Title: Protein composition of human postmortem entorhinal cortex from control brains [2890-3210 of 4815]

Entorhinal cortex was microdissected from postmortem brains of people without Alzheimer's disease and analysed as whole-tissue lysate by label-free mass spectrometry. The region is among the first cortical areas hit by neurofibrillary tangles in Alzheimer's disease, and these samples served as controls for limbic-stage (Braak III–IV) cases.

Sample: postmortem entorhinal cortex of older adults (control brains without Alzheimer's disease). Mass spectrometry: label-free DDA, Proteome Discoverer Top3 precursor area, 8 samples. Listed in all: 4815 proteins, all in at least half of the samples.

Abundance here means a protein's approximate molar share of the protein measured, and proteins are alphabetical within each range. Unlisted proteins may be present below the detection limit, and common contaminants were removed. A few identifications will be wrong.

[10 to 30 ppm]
gene_name	accession
AARS2	Q5JTZ9
ABLIM2	Q6H8Q1
ABLIM3	O94929
ACBD3	Q9H3P7
ACP2	P11117
ACTC1	P68032
ACY1	Q03154
ADAM11	O75078
ADGRB1	O14514
ADSL	P30566
AIFM2	Q9BRQ8
AKR1C3	P42330
AKR7A3	O95154
ALDH1B1	P30837
AMPD3	Q01432
ANKRD29	Q8N6D5
ANO3	Q9BYT9
ANO8	Q9HCE9
APBA2	Q99767
API5	Q9BZZ5
AQP1	P29972
ARHGDIB	P52566
ARHGEF6	Q15052
ARHGEF7	Q14155
ARMC6	Q6NXE6
ARPC5	O15511
ARPIN	Q7Z6K5
ARSA	P15289
ASAP2	O43150
BAX	Q07812
BCKDHB	P21953
BCL2L13	Q9BXK5
BRCC3	P46736
BRK1	Q8WUW1
BTN2A1	Q7KYR7
BZW1	Q7L1Q6
BZW2	Q9Y6E2
CABP1	Q9NZU7
CACNA1A	O00555
CAMK2G	Q13555
CAND2	O75155
CBL	P22681
CCDC28A	Q8IWP9
CCDC51	Q96ER9
CCDC91	Q7Z6B0
CD163	Q86VB7
CDC5L	Q99459
CDK14	O94921
CDK5RAP3	Q96JB5
CDKL5	O76039
CERS6	Q6ZMG9
CETN2	P41208
CFH	P08603
CHD4	Q14839
CHGA	P10645
CHMP1A	Q9HD42
CHMP1B	Q7LBR1
CIAPIN1	Q6FI81
CISD2	Q8N5K1
CISD3	P0C7P0
CLCN4	P51793
CLIC1	O00299
CLIP3	Q96DZ5
CLMN	Q96JQ2
COQ7	Q99807
COQ8A	Q8NI60
CSNK1E	P49674
CTNNA3	Q9UI47
CUL4A	Q13619
CUL4B	Q13620
CYTH1	Q15438
CZIB	Q9NWV4
DAG1	Q14118
DDR1	Q08345
DENND4B	O75064
DHRS7B	Q6IAN0
DOCK1	Q14185
DOCK5	Q9H7D0
DSP	P15924
EFEMP1	Q12805
EFNB3	Q15768
EHBP1	Q8NDI1
EHD4	Q9H223
EIF2B3	Q9NR50
EIF2S3	P41091
EMC8	O43402
ERAP1	Q9NZ08
EXOG	Q9Y2C4
F13A1	P00488
FAF1	Q9UNN5
FAM107A	O95990
FAM162A	Q96A26
FAM177A1	Q8N128
FAM241B	Q96D05
FBLL1	A6NHQ2
FCGBP	Q9Y6R7
FERRY3	Q9NQ89
FHIP2A	Q5W0V3
FKBP15	Q5T1M5
FRY	Q5TBA9
GAB1	Q13480
GABRA2	P47869
GALC	P54803
GAN	Q9H2C0
GET1	O00258
GGA1	Q9UJY5
GIMAP4	Q9NUV9
GMDS	O60547
GMPPA	Q96IJ6
GRSF1	Q12849
GSDME	O60443
GSTK1	Q9Y2Q3
GYG2	O15488
H1-10	Q92522
HAX1	O00165
HDDC2	Q7Z4H3
HMGCL	P35914
HMGCS1	Q01581
HNRNPLL	Q8WVV9
HOMER2	Q9NSB8
HSPB6	O14558
HTRA1	Q92743
ICA1	Q05084
INPP5K	Q9BT40
INSR	P06213
IQSEC3	Q9UPP2
ITGA1	P56199
ITPR2	Q14571
JPH1	Q9HDC5
KHDRBS2	Q5VWX1
KIAA1191	Q96A73
KIAA1549	Q9HCM3
KIF13B	Q9NQT8
KIFBP	Q96EK5
KNDC1	Q76NI1
KYAT1	Q16773
L3HYPDH	Q96EM0
LEMD2	Q8NC56
LIMK1	P53667
LMAN2	Q12907
LMNA	P02545
LPAR1	Q92633
LRRC73	Q5JTD7
LSM14A	Q8ND56
LSS	P48449
LTF	P02788
LUC7L	Q9NQ29
LUC7L3	O95232
LYRM7	Q5U5X0
LZTS1	Q9Y250
MAP2K6	P52564
MAST1	Q9Y2H9
METAP2	P50579
MFSD6	Q6ZSS7
MGLL	Q99685
MICU3	Q86XE3
MLST8	Q9BVC4
MMGT1	Q8N4V1
MRAS	O14807
MRPL58	Q14197
MRPS28	Q9Y2Q9
MYL9	P24844
NAV1	Q8NEY1
NCSTN	Q92542
NDE1	Q9NXR1
NDUFAF2	Q8N183
NDUFAF4	Q9P032
NGLY1	Q96IV0
NLGN3	Q9NZ94
NPTN	Q9Y639
NSMF	Q6X4W1
NTPCR	Q9BSD7
NUBP2	Q9Y5Y2
NUDT14	O95848
NUDT16L1	Q9BRJ7
NUDT2	P50583
OSBPL2	Q9H1P3
OSBPL3	Q9H4L5
OSBPL8	Q9BZF1
OSGEP	Q9NPF4
OXA1L	Q15070
PAK2	Q13177
PCDH10	Q9P2E7
PDF	Q9HBH1
PGGT1B	P53609
PHAF1	Q9BSU1
PHF5A	Q7RTV0
PLEC	Q15149
PLSCR3	Q9NRY6
POLR2B	P30876
PPIH	O43447
PPP1R14C	Q8TAE6
PPP1R1A	Q13522
PPP6C	O00743
PREB	Q9HCU5
PRKAG1	P54619
PRKCD	Q05655
PRKN	O60260
PRMT1	Q99873
PRPF31	Q8WWY3
PRUNE1	Q86TP1
PRXL2A	Q9BRX8
PSMD14	O00487
PTBP1	P26599
PTN	P21246
PVR	P15151
PYGL	P06737
RAB13	P51153
RAB33A	Q14088
RAB37	Q96AX2
RABEP2	Q9H5N1
RABL3	Q5HYI8
RANBP2	P49792
RANBP6	O60518
RAP2B	P61225
RASAL1	O95294
RBM12	Q9NTZ6
RCC2	Q9P258
RELA	Q04206
RETREG3	Q86VR2
RGS14	O43566
RNF11	Q9Y3C5
RNF7	Q9UBF6
RNMT	O43148
RPL21	P46778
RPRD1B	Q9NQG5
RPS27A	P62979
RPS6KC1	Q96S38
RRBP1	Q9P2E9
RRM2B	Q7LG56
RTKN	Q9BST9
SAE1	Q9UBE0
SCAMP2	O15127
SCLY	Q96I15
SCN1B	Q07699
SCN3B	Q9NY72
SCRN3	Q0VDG4
SDF2	Q99470
SERPINE2	P07093
SETD7	Q8WTS6
SF3A1	Q15459
SH3KBP1	Q96B97
SHROOM2	Q13796
SIGMAR1	Q99720
SKIC3	Q6PGP7
SLC16A1	P53985
SLC20A2	Q08357
SLC22A23	A1A5C7
SLC25A13	Q9UJS0
SLC25A44	Q96H78
SLC30A1	Q9Y6M5
SLC35F6	Q8N357
SLC38A3	Q99624
SLC4A3	P48751
SLC6A9	P48067
SLC9A6	Q92581
SLMAP	Q14BN4
SMIM13	P0DJ93
SMU1	Q2TAY7
SMYD3	Q9H7B4
SNAP23	O00161
SNX15	Q9NRS6
SNX32	Q86XE0
SORBS3	O60504
SPARC	P09486
SPRED1	Q7Z699
SRP54	P61011
SRPRA	P08240
SRPRB	Q9Y5M8
SSR3	Q9UNL2
SSTR2	P30874
STAM	Q92783
STS	P08842
STX16	O14662
STX8	Q9UNK0
SUPT16H	Q9Y5B9
SURF1	Q15526
SYNJ1	O43426
SYT17	Q9BSW7
SYT2	Q8N9I0
TAB1	Q15750
TAOK3	Q9H2K8
TAPT1	Q6NXT6
TBC1D13	Q9NVG8
TBCE	Q15813
TBCK	Q8TEA7
TENM4	Q6N022
TGFBRAP1	Q8WUH2
TIAL1	Q01085
TM9SF3	Q9HD45
TM9SF4	Q92544
TMCO1	Q9UM00
TMEM9	Q9P0T7
TMX1	Q9H3N1
TOMM40L	Q969M1
TPD52L1	Q16890
TRA2B	P62995
TRAPPC8	Q9Y2L5
TRNT1	Q96Q11
TTBK1	Q5TCY1
TUBB6	Q9BUF5
TUBGCP3	Q96CW5
UBA52	P62987
UBE3C	Q15386
UBQLN4	Q9NRR5
UPF3B	Q9BZI7
USP10	Q14694
USP46	P62068
VPS26C	O14972
VPS41	P49754
WASHC2A	Q641Q2
WDR45B	Q5MNZ6
YAP1	P46937
YLPM1	P49750
ZC3HAV1	Q7Z2W4
ZFR	Q96KR1
ZFYVE1	Q9HBF4
ZFYVE19	Q96K21
ZMPSTE24	O75844
ZNF326	Q5BKZ1
ZNF428	Q96B54